== HUWE1 HECT-type E3 ubiquitin transferase, Drosophila melanogaster ==

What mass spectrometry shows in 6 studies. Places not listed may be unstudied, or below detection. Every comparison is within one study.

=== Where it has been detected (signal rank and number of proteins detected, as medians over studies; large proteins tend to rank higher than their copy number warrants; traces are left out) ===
- prepupa; no. 980 of 6900 (1 study)
- larva; no. 940 of 5000 (1 study)
- testis; no. 1100 of 5700 (1 study)

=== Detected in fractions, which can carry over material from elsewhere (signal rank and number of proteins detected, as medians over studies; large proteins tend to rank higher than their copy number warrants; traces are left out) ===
- S2 cells, lipid droplets; no. 740 of 4100 (1 study)

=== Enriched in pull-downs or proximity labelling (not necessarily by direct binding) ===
- immunoprecipitates from synaptosome preparations of adult Drosophila melanogaster heads; anti-BRP immunoprecipitation vs IgG control: 7.7x (n=4)
- anti-GFP pull-downs from ovaries of transgenic Drosophila melanogaster flies; Nanos-GFP pull-down vs GFP alone: quantified only in Nanos (n=3)
- anti-GFP pull-downs from Drosophila S2 cells vs anti-GFP pull-downs from Drosophila S2 cells expressing GFP; detour:GFP pull-down vs GFP alone: quantified only in detour:GFP (n=3)